## Flavin reductase (NADPH) (BLVRB) in Macaca mulatta [G7NLH4]

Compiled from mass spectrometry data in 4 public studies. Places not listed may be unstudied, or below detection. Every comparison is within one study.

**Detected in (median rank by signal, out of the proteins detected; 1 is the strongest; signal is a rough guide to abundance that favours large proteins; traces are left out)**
- femoral vein | rank 110 of 3300 (1 study)
- liver | rank 130 of 4900 (1 study)
- lung | rank 210 of 6200 (1 study)
- thyroid gland | rank 220 of 5000 (1 study)
- stomach | rank 280 of 6600 (1 study)
- facial skin | rank 220 of 3400 (1 study)
- adrenal gland | rank 330 of 7100 (1 study)
- carotid artery | rank 260 of 4500 (1 study)
- femoral artery | rank 240 of 3500 (1 study)
- duodenum | rank 320 of 5900 (1 study)
- kidney | rank 320 of 5900 (1 study)
- spleen | rank 340 of 6400 (1 study)
- cecum | rank 380 of 6500 (1 study)
- uterus | rank 340 of 4800 (1 study)
- aortic arch | rank 350 of 4800 (1 study)
- ileocecum | rank 400 of 5300 (1 study)
- skin of back | rank 420 of 5300 (1 study)
- fallopian tube | rank 520 of 6400 (1 study)
- ovary | rank 490 of 4400 (1 study)
- thymus | rank 630 of 6800 (1 study)
- skeletal muscle | rank 370 of 2000 (1 study)
- heart | rank 530 of 3300 (1 study)
- pituitary gland | rank 820 of 7200 (1 study)
- pancreas | rank 760 of 5300 (1 study)
- supramarginal gyrus | rank 910 of 6200 (1 study)
- entorhinal cortex | rank 450 of 1300 (1 study)
- superior temporal gyrus | rank 980 of 6000 (1 study)
- hypothalamus | rank 1000 of 6100 (1 study)
- frontal pole | rank 1000 of 6000 (1 study)
- dorsolateral prefrontal cortex | rank 440 of 1100 (1 study)
- hippocampus | rank 1200 of 5800 (1 study)
- primary visual cortex | rank 580 of 1200 (1 study)
- seminal plasma | rank 1100 of 1600 (1 study)

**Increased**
- gestation day 110 vs day 85 [albumin-depleted amniotic fluid from pregnant rhesus macaques]: 1.4× (n=7)
- gestation day 135 vs day 85 [albumin-depleted amniotic fluid from pregnant rhesus macaques]: 1.4× (n=7)
- elderly (23-27 years) vs juvenile (3 years) [ovary of female rhesus macaques]: 3.1× (n=4)